Intestinal proteome of adult Drosophila melanogaster lgl mutants versus wild type at the 6 h collection

Intestines were dissected from adult fruit flies carrying a mutation in lethal giant larvae (lgl) and from wild-type flies, sampled every 6 hours over a day; this comparison is the 6 h collection. Lgl is a tumour suppressor needed for epithelial cell polarity, and its loss causes neoplastic growth. Proteins were measured by label-free mass spectrometry.

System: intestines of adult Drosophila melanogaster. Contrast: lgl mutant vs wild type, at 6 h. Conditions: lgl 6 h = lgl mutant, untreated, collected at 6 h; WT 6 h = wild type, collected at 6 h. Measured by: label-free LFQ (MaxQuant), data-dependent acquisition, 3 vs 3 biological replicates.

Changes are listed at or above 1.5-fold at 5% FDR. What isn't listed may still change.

Of 1047 proteins compared, 3 were higher and 14 lower in “lgl 6 h” than in “WT 6 h”.

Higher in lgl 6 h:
Pepck2 (Phosphoenolpyruvate carboxykinase [GTP]): 6.3-fold, 2/2 agree; Tppl (Trehalose 6-phosphate phosphatase): 1.8-fold, 3/3 agree; Dmel\CG44245 (Uncharacterized protein, isoform A): 1.7-fold, 3/3 agree.

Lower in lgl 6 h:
RpL8 (Large ribosomal subunit protein uL2): 3.1-fold, 3/3 agree; Pebp1 (LP12095p): 3-fold, 3/3 agree; CG5839 (Aminopeptidase): 2.8-fold, 3/3 agree; awd (Nucleoside diphosphate kinase): 2.6-fold, 3/3 agree; RpL23 (Large ribosomal subunit protein uL14): 2.5-fold, 3/3 agree; RpL14 (Large ribosomal subunit protein eL14): 2.5-fold, 3/3 agree; Gip (Putative hydroxypyruvate isomerase): 2.3-fold, 3/3 agree; RpL21 (Large ribosomal subunit protein eL21): 2.1-fold, 3/3 agree; RpS18 (Small ribosomal subunit protein uS13): 2-fold, 3/3 agree; His2B (Histone H2B): 2-fold, 3/3 agree; RpL18A (Large ribosomal subunit protein eL20): 1.9-fold, 3/3 agree; l(3)80Fj (Lethal (3) 80Fj, isoform A): 1.9-fold, 3/3 agree; Tsf1 (Transferrin): 1.8-fold, 3/3 agree; Prosbeta4 (Proteasome subunit beta type): 1.7-fold, 3/3 agree.

Phosphoenolpyruvate carboxykinase (Pepck2), a key gluconeogenic enzyme, stands out as strongly higher in mutant intestines, alongside trehalose 6-phosphate phosphatase. Several large-subunit ribosomal proteins, the small-subunit protein RpS18 and histone H2B are lower. Mutant and wild type are different fly stocks, so part of the difference may come from genetic background.